# Ankle2 (Ankyrin repeat and LEM domain-containing protein 2), Mus musculus

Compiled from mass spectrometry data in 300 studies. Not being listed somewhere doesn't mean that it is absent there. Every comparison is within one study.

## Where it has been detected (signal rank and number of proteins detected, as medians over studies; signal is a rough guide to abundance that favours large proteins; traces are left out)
• small intestine; no. 830 of 6900 (1 study)
• nucleus pulposus; no. 710 of 4300 (1 study)
• CGR8 cells; no. 880 of 6000 (1 study)
• mini-oocytes; no. 940 of 6000 (1 study)
• KP-1 cells; no. 740 of 3600 (1 study)
• B cells; no. 980 of 6000 (3 studies, 900 to 2600)
• ML-1 cells; no. 1100 of 7000 (1 study)
• pluripotent stem cells; no. 1300 of 7000 (1 study)
• embryo head; no. 1400 of 7400 (1 study)
• lymph node T cells; no. 1500 of 7000 (1 study)
• MutuDC cells; no. 1500 of 6400 (1 study)
• B16-F10 cells; no. 1600 of 7400 (1 study)
• full-grown oocytes; no. 1100 of 3200 (2 studies, 840 to 1300)
• cortical astrocytes; no. 1600 of 6500 (1 study)
• E0771 cells; no. 1600 of 6000 (1 study)
• NSC-34 cells; no. 1600 of 6300 (1 study)
• pancreatic epithelial cells; no. 1500 of 5400 (1 study)
• primary neurons; no. 1900 of 9200 (1 study)
• mIMCD-3 cells; no. 1500 of 4700 (1 study)
• KPK cells; no. 1400 of 3700 (1 study)
• gonadal white adipocytes; no. 2000 of 7600 (1 study)
• N9 microglia; no. 1900 of 6300 (1 study)
• blood progenitor cells; no. 2100 of 8300 (1 study)
• spleen B cells; no. 1800 of 5900 (2 studies, 1700 to 2000)
• lung fibroblasts; no. 2100 of 7100 (1 study)
• activated B cells; no. 2200 of 7800 (2 studies, 2100 to 2300)
• lung tumor; no. 2000 of 5500 (1 study)
• podocytes; no. 2400 of 7400 (1 study)
• glomeruli; no. 2800 of 9700 (1 study)
• anterior presomitic mesoderm; no. 2500 of 7500 (1 study)
• oocytes; no. 1700 of 3600 (4 studies, 970 to 2500)
• hepatocytes; no. 2500 of 7100 (2 studies, 1900 to 3000)
• CLU177 cells; no. 1900 of 4100 (1 study)
• preCFU-E bone marrow progenitors; no. 2000 of 4400 (1 study)
• AML cells; no. 2200 of 5600 (1 study)
• Neuro-2a cells; no. 2500 of 7200 (2 studies, 2000 to 3100)
• somites; no. 2600 of 7500 (1 study)
• colon epithelial cells; no. 2300 of 5800 (4 studies, 1200 to 3200)
• Th2 cells; no. 2600 of 7200 (2 studies, 1800 to 3300)
• fibroblasts; no. 2400 of 6400 (2 studies, 1900 to 3000)
• MH22a cells; no. 2400 of 6300 (1 study)
• T cells; no. 2400 of 6100 (3 studies, 1800 to 2600)
• retinal progenitor cells; no. 2200 of 4700 (1 study)
• embryonic fibroblasts; no. 2500 of 6500 (18 studies, middle half 1900 to 3700)
• activated CD4+ T cells; no. 2100 of 4600 (2 studies, 2100 to 2200)
• posterior presomitic mesoderm; no. 2700 of 7400 (1 study)
• Hoxb8 progenitor cells; no. 2200 of 4800 (1 study)
• cytotoxic T cells; no. 2600 of 6600 (5 studies, 2000 to 2900)
• heart left ventricle; no. 2300 of 5000 (1 study)
• B16 cells; no. 2500 of 5600 (1 study)
• colon; no. 3000 of 8200 (4 studies, 2000 to 5700)
• tenocytes; no. 2600 of 6200 (1 study)
• liver sinusoidal endothelial cells; no. 2700 of 6500 (1 study)
• embryonic stem cells; no. 2400 of 5200 (21 studies, middle half 2000 to 3000)
• MII oocytes; no. 2000 of 3800 (2 studies, 1600 to 2500)
• NIH-3T3 cells; no. 2600 of 6200 (4 studies, 1700 to 3300)
• spermatogonia; no. 2600 of 5900 (2 studies, 2300 to 2900)
• bone marrow; no. 3000 of 7600 (2 studies, 2500 to 3400)
• spermatocytes; no. 2800 of 7000 (1 study)
• subcutaneous adipose tissue; no. 3200 of 8700 (1 study)
• bone marrow pro/pre-B cells; no. 2300 of 4200 (1 study)
• spleen; no. 3100 of 7800 (8 studies, middle half 2100 to 4100)
• cortical neurons; no. 3000 of 6900 (3 studies, 2300 to 3700)
• Th17 cells; no. 2800 of 6000 (1 study)
• bEnd.3 cells; no. 2600 of 5300 (2 studies, 2200 to 3000)
• bone marrow monocytes; no. 2300 of 4100 (1 study)
• head; no. 2700 of 5800 (1 study)
• blood myeloid cells; no. 2800 of 6000 (1 study)
• CD4+ T cells; no. 3100 of 7200 (4 studies, 1600 to 4300)
• embryo; no. 2700 of 5400 (2 studies, 2600 to 2800)
• neuroblastoma tumor; no. 3300 of 8200 (2 studies, 3100 to 3500)
• preMegE bone marrow progenitors; no. 2400 of 4200 (1 study)
• striatum; no. 3400 of 8300 (2 studies, 1900 to 4800)
• MIN6 cells; no. 3400 of 8300 (1 study)
• colon epithelium (Mus musculus with Citrobacter rodentium); no. 3000 of 6300 (1 study)
• mast cells; no. 3000 of 6600 (1 study)
• bone marrow-derived macrophages; no. 3000 of 6300 (6 studies, 1700 to 4200)
• cerebral cortex; no. 3000 of 6600 (3 studies, 2600 to 4100)
• CD8+ T cells; no. 3100 of 6700 (11 studies, middle half 2000 to 3800)
• Pfa1 cells; no. 2400 of 4100 (1 study)
• visceral adipose tissue; no. 3500 of 8700 (1 study)
• natural killer cells; no. 2600 of 4600 (1 study)
• inhibitory forebrain neurons; no. 2300 of 3800 (1 study)
• Hoxb8-derived macrophages; no. 2700 of 5100 (2 studies, 2500 to 3000)
• thoracic aorta; no. 3400 of 7900 (1 study)
• spinal cord neural stem cells; no. 2800 of 5400 (1 study)
• brown adipose tissue; no. 3100 of 6300 (2 studies, 2400 to 3700)
• kidney; no. 3200 of 6800 (3 studies, 2700 to 4100)
• liver; no. 3100 of 6400 (24 studies, middle half 2800 to 3600)
• gastruloids; no. 2800 of 5000 (1 study)
• marginal zone B cells; no. 2700 of 4900 (1 study)
• splenic marginal zone B cells; no. 2800 of 4900 (1 study)
• heart; no. 2900 of 5500 (5 studies, 2600 to 4900)
• immortalized bone marrow-derived macrophages; no. 3000 of 5700 (2 studies, 2000 to 4000)
• round spermatids; no. 3100 of 6100 (2 studies, 2600 to 3600)
• preosteoclasts; no. 3000 of 5600 (1 study)
• muscle; no. 2400 of 3500 (1 study)
• thalamus; no. 3800 of 8800 (1 study)
• diaphragm; no. 3200 of 6100 (1 study)
• peritoneal exudate cells; no. 2800 of 4700 (1 study)
• skeletal muscle; no. 2500 of 3700 (4 studies, 2000 to 2900)
• GT1-7 cells; no. 2700 of 4200 (1 study)
• pancreatic islets; no. 3800 of 8400 (3 studies, 3800 to 4600)
• lineage-negative bone marrow cells; no. 2600 of 4000 (1 study)
• soleus muscle; no. 2900 of 4800 (1 study)
• MEF cells; no. 3000 of 5100 (1 study)
• Hoxb8-derived neutrophils; no. 2700 of 3900 (1 study)
• hepatoma cells; no. 4000 of 8600 (1 study)
• kidney glomerulus; no. 4000 of 8800 (1 study)
• peritoneal mast cells; no. 2900 of 4700 (1 study)
• kidney medullary cells; no. 2800 of 4200 (1 study)
• embryonic cerebral cortex; no. 3400 of 6200 (2 studies, 2800 to 4000)
• pancreatic cancer organoids; no. 3100 of 5100 (1 study)
• LLC cells; no. 3200 of 5500 (1 study)
• testis; no. 4000 of 8400 (3 studies, 1200 to 4500)
• cultured microglia; no. 3700 of 7000 (1 study)
• naive CD4+ T cells; no. 3000 of 4500 (1 study)
• spinal cord stem cell cultures; no. 3100 of 4900 (1 study)
• primary myoblasts; no. 3500 of 6000 (1 study)
• retina; no. 3600 of 6500 (4 studies, 2800 to 5400)
• γδT17 cells; no. 3500 of 6100 (1 study)
• muscle stem cells; no. 3400 of 5800 (2 studies, 3300 to 3600)
• C2C12 cells; no. 3500 of 6100 (2 studies, 3400 to 3600)
• prefrontal cortex; no. 3600 of 6300 (2 studies)
• microglia; no. 3600 of 6300 (7 studies, 1900 to 3800)
• AML12 cells; no. 3400 of 5600 (2 studies, 2500 to 4300)
• LM3 cells; no. 3500 of 5800 (1 study)
• subcutaneous white adipose tissue; no. 3900 of 7100 (2 studies, 3800 to 3900)
• spinal cord macrophages; no. 4200 of 8400 (1 study)
• hippocampus; no. 3700 of 6400 (4 studies, 2700 to 4100)
• pancreas; no. 4000 of 7400 (2 studies, 3800 to 4200)
• peritoneal macrophages; no. 3900 of 6800 (1 study)
• glomerulus; no. 4000 of 7400 (2 studies, 3600 to 4400)
• intestinal epithelial cells; no. 4000 of 7300 (1 study)
• pericytes; no. 3300 of 5000 (1 study)
• brain; no. 3900 of 6900 (11 studies, middle half 2900 to 4200)
• IMG microglial cells; no. 4100 of 7700 (2 studies, 3900 to 4400)
• macrophages; no. 3500 of 5500 (2 studies, 3300 to 3700)
• ovary; no. 3900 of 6900 (2 studies, 3000 to 4800)
• thymus; no. 4300 of 8000 (1 study)
• RAW264.7 cells; no. 3800 of 6200 (1 study)
• pancreatic cancer cells; no. 4000 of 7100 (1 study)
• Ba/F3 cells; no. 3600 of 5700 (1 study)
• immortalized macrophages; no. 3400 of 4900 (1 study)
• small cell lung cancer cells; no. 3700 of 5700 (1 study)
• forebrain; no. 4200 of 7600 (1 study)
• gonadal adipose tissue; no. 3900 of 6400 (1 study)
• J774A.1 cells; no. 3800 of 5900 (1 study)
• splenic red pulp macrophages; no. 4000 of 6400 (1 study)
• lung; no. 4100 of 6600 (9 studies, middle half 3400 to 4200)
• brain endothelial cells; no. 3800 of 5500 (1 study)
• cortex; no. 4100 of 6700 (1 study)
• neural retina; no. 3700 of 5300 (1 study)
• cancer-associated fibroblasts; no. 3800 of 5500 (1 study)
• hippocampal neurons; no. 4600 of 8000 (1 study)
• bone marrow inflammatory monocytes; no. 4200 of 6700 (1 study)
• Hepa 1-6 cells; no. 4600 of 7800 (1 study)
• BV-2 cells; no. 4100 of 6200 (3 studies, 3200 to 4500)
• spinal cord; no. 4400 of 6900 (1 study)
• cardiac outflow tract; no. 4200 of 6200 (1 study)
• paw skin; no. 4500 of 6900 (2 studies, 4400 to 4500)
• femur; no. 4300 of 6200 (1 study)
• dorsal root ganglion; no. 5200 of 8800 (2 studies, 5000 to 5500)
• stomach; no. 4700 of 7100 (1 study)
• large intestine; no. 4800 of 7300 (1 study)
• intestine; no. 5000 of 7800 (2 studies, 4500 to 5600)
• sciatic nerve; no. 4800 of 7000 (3 studies, 4000 to 4900)

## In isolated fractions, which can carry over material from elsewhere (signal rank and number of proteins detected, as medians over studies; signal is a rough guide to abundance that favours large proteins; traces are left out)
• GT1-7 cells, light organelle pellet; no. 660 of 3500 (1 study)
• pluripotent stem cells, chromatin; no. 920 of 5600 (1 study)
• bone marrow, membranes; no. 2200 of 8500 (1 study)
• cerebral cortex, synaptoneurosomes; no. 2500 of 8600 (1 study)

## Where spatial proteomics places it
• endoplasmic reticulum and golgi apparatus; E14TG2a cells
• endoplasmic reticulum; cortical neurons

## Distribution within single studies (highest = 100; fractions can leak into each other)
• fractions of neural stem cells: nucleus 100, whole 74, cytosol 38

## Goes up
• LPS + IL-4 stimulation vs naive — primary B cells from mouse lymph nodes, activated in culture — 2.2x (n=3)
• activated vs naive — primary B cells from mouse lymph nodes — 2.3x (n=3)
• LPS and IL-4 (24 h) vs naive — CD19+ B cells sorted from lymph nodes of adult C57BL/6 mice — 1.9x (n=3)
• anti-CD40 (40 h) vs naive — B cells purified from lymph nodes of adult C57BL/6 mice — 2x (n=3)
• anti-IgM (40 h) vs naive — B cells purified from lymph nodes of adult C57BL/6 mice — 2.6x (n=3)
• anti-IgM + anti-CD40 (40 h) vs naive — B cells purified from lymph nodes of adult C57BL/6 mice — 2.5x (n=3)
• anti-IgM + anti-CD40 + IL-4 (40 h) vs naive — B cells purified from lymph nodes of adult C57BL/6 mice — 1.8x (n=3)
• CD3/CD28 stimulation for 48 h vs not stimulated, Foxk1 knockout — CD8+ T cells from wild-type mice — 1.9x (n=4)
• wild-type C. rodentium-attached cells (6 dpi) vs uninfected — EpCAM+ colonic epithelial cells sorted from distal colon of C57BL/6 mice — 1.3x (n=3)
• CRM12 C. rodentium-attached cells (6 dpi) vs uninfected — EpCAM+ colonic epithelial cells sorted from distal colon of C57BL/6 mice — 1.3x (n=3)
• Alpk3 W1538X mutant (control AAV9) vs wild type — hearts of adult C57BL/6J mice — 1.6x (n=5)
• LPS (6 h) vs untreated — immortalized mouse macrophages (wild type) — 2.3x (n=3)
• LPS (24 h) vs untreated — immortalized mouse macrophages (wild type) — 2x (n=3)
• LPS (6 h) vs untreated, in MARCKS knockout cells — immortalized mouse macrophages with CRISPR MARCKS knockout — 1.9x (n=3)
• LPS (24 h) vs untreated, in MARCKS knockout cells — immortalized mouse macrophages with CRISPR MARCKS knockout — 2.3x (n=3)
• wild-type Citrobacter rodentium infection vs uninfected — intestinal epithelial cells isolated from the colon of mice — 1.4x (n=2)
• differentiated enterocyte-like state (Wnt inhibition with IWP-2) vs crypt-like state (Wnt stimulation with CHIR99021) — mini-gut organoids grown from mouse Lgr5+ intestinal stem cells in Matrigel — 1.7x (n=3)
• differentiated (Wnt inhibition, IWP-2) vs crypt-like (Wnt stimulation, CHIR99021) — mini-gut organoids grown in Matrigel from mouse Lgr5+ intestinal stem cells — 1.6x (n=3)
• LPS (100 ng/ml, 24 h) vs untrained — macrophages differentiated in culture from mouse Hoxb8 progenitors with M-CSF — 1.9x (n=4)
• poly(I:C) (10 µg/ml, 24 h) vs untrained — macrophages differentiated in culture from mouse Hoxb8 progenitors with M-CSF — 1.9x (n=4)
• 24 h 2D culture of primary hepatocytes vs whole liver — primary hepatocytes isolated from liver of adult male C57BL/6NTac mice and 2D-cultured vs liver of adult male C57BL/6NTac mice — 1.8x (n=8)

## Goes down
• old (24 months) vs young (3 months) — whole lung of C57BL/6 mice — quantified only in young (n=4)
• round spermatids vs late diplotene spermatocytes — sorted male germ cells from mouse testis — 1.5x (n=3)

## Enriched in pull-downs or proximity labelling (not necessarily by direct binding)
• astrocyte TurboID pull-down vs tdTomato control pull-down, both LPS-injected — streptavidin pull-downs of biotinylated proteins from cortex of adult mice with astrocyte-specific AAV expression — 7.4x (n=3)
• astrocyte TurboID endfoot pull-down vs tdTomato control pull-down, both PBS-injected — streptavidin pull-downs of biotinylated proteins from isolated cortical blood vessels of adult mice with astrocyte-specific AAV expression — quantified only in TurboID PBS (n=3)
• GRIA2 BioID pull-down vs luciferase BioID control — BioID streptavidin pull-downs from cultured mouse cortical neurons — 2.1x (n=3)

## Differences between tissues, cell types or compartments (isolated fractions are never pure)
• nucleus vs cytosol — mouse neural stem cells — 2.3x higher (n=4)
• pDC vs cDC1 — Mus musculus — 1.5x higher (n=4)
• pDC vs cDC2 — Mus musculus — 1.8x higher (n=4)
• TIS vs parental cell lysate — Mus musculus T-cell blasts — 12x higher (n=3)

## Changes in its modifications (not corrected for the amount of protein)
• S266 phosphorylation (Q6P1H6): insulin (100 nM, 10 min) vs no insulin, in control cells — mouse 3T3-L1 adipocytes differentiated in culture — quantified only in control insulin (n=6)
• S266 phosphorylation (Q6P1H6): JAK2 V617F vs wild-type JAK2, both untreated — mouse Ba/F3 pro-B cells expressing JAK2 — quantified only in V617F untreated (n=4)
• S266 phosphorylation (Q6P1H6): HBSS starvation (1 h) vs fed DMEM, in ULK1-re-expressing cells — ULK1/ULK2 double knockout mouse embryonic fibroblasts — 2.2x lower (n=5)
• S266 phosphorylation (Q6P1H6): etoposide (0.5 µM, 4 h) vs untreated — mouse embryonic stem cells grown in SILAC medium — 3.6x lower (n=2)
• S275 phosphorylation (Q6P1H6): HBSS starvation (1 h) vs fed DMEM, in ULK1-re-expressing cells — ULK1/ULK2 double knockout mouse embryonic fibroblasts — 1.8x lower (n=5)
• S275 phosphorylation (Q6P1H6): high KCl (56 mM, 5 min) vs low KCl (5.6 mM, 5 min) — cultured hippocampal neurons from mouse embryos (DIV21) — 1.9x lower (n=4)
• S275 phosphorylation (Q6P1H6): day 3 vs day 1 after plating, wild-type Erk1 — mouse NIH3T3 cell clones stably expressing human Erk1 — 4.9x lower (n=3)
• S275 phosphorylation (Q6P1H6): day 3 vs day 1 after plating, Erk1 R84S — mouse NIH3T3 cell clones stably expressing human Erk1 — 3.1x lower (n=3)
• S535 phosphorylation (Q6P1H6): MEK inhibitor vs DMSO — mouse Ba/F3 pro-B cells expressing JAK2 V617F — quantified only in MEK inhibitor (n=4)
• S535 phosphorylation (Q6P1H6): HBSS starvation (1 h) vs fed DMEM, in ULK1-re-expressing cells — ULK1/ULK2 double knockout mouse embryonic fibroblasts — 2.2x lower (n=5)
• S759 phosphorylation (Q6P1H6): HBSS starvation (1 h) vs fed DMEM, in ULK1-re-expressing cells — ULK1/ULK2 double knockout mouse embryonic fibroblasts — 1.7x lower (n=5)
• S759 phosphorylation (Q6P1H6): human ULK1 re-expression vs vector control, both starved in HBSS — ULK1/ULK2 double knockout mouse embryonic fibroblasts — 6.2x higher (n=5)
• S789 phosphorylation (Q6P1H6): pilocarpine-induced status epilepticus vs mock treatment, both 4 h after, diazepam given to both — hippocampus of adult male C57BL/6N mice — 1.3x higher (n=4)
• S820 phosphorylation (Q6P1H6): BCNU and auranofin (2 h) vs untreated, both stimulated with insulin — 3T3-L1 adipocytes differentiated in culture from fibroblasts — 2.2x higher (n=4)
• S820 phosphorylation (Q6P1H6): insulin stimulation vs no insulin, both untreated — 3T3-L1 adipocytes differentiated in culture from fibroblasts — 11x higher (n=4)
• S820 phosphorylation (Q6P1H6): insulin (100 nM, 10 min) vs no insulin, in control cells — mouse 3T3-L1 adipocytes differentiated in culture — 16x higher (n=6)
• S820 phosphorylation (Q6P1H6): insulin (100 nM, 10 min) vs no insulin, in chronic insulin-treated cells — mouse 3T3-L1 adipocytes differentiated in culture — 3.5x higher (n=4)
• S820 phosphorylation (Q6P1H6): insulin (100 nM, 10 min) vs no insulin, in dexamethasone-treated cells — mouse 3T3-L1 adipocytes differentiated in culture — 19x higher (n=4)
• S820 phosphorylation (Q6P1H6): insulin (100 nM, 10 min) vs no insulin, in TNF-treated cells — mouse 3T3-L1 adipocytes differentiated in culture — 11x higher (n=4); this study has 6 more such comparisons
• S820 phosphorylation (Q6P1H6): JAK2 V617F vs wild-type JAK2, both untreated — mouse Ba/F3 pro-B cells expressing JAK2 — 2.1x higher (n=4)
• S820 phosphorylation (Q6P1H6): quizartinib (1.5 h) vs untreated — mouse Ba/F3 cells expressing FLT3-ITD with the insertion in the juxtamembrane domain — 2.5x lower (n=4)
• S820 phosphorylation (Q6P1H6): quizartinib (24 h) vs untreated — mouse Ba/F3 cells expressing FLT3-ITD with the insertion in the juxtamembrane domain — 3.5x lower (n=4)
• S820 phosphorylation (Q6P1H6): quizartinib (24 h) vs untreated — mouse Ba/F3 cells expressing FLT3-ITD with the insertion in the tyrosine kinase domain — 4.2x lower (n=4)
• S820 phosphorylation (Q6P1H6): 30 min of epiblast-like cell induction vs untreated — mouse embryonic stem cells (E14TG2a) differentiated towards epiblast-like cells — 10x higher (n=4)
• S820 phosphorylation (Q6P1H6): 1 h of epiblast-like cell induction vs untreated — mouse embryonic stem cells (E14TG2a) differentiated towards epiblast-like cells — 6.8x higher (n=4)
• S820 phosphorylation (Q6P1H6): 32 °C vs 37 °C, both in 350 mOsm/l medium — quiescent primary lung fibroblasts from mice, grown to confluence in culture — 1.8x lower (n=2)
• S886 phosphorylation (Q6P1H6): etoposide (0.5 µM, 4 h) vs untreated — mouse embryonic stem cells grown in SILAC medium — 2.1x lower (n=2)
• S940 phosphorylation (Q6P1H6): HBSS starvation (1 h) vs fed DMEM, in ULK1-re-expressing cells — ULK1/ULK2 double knockout mouse embryonic fibroblasts — 2.4x lower (n=5)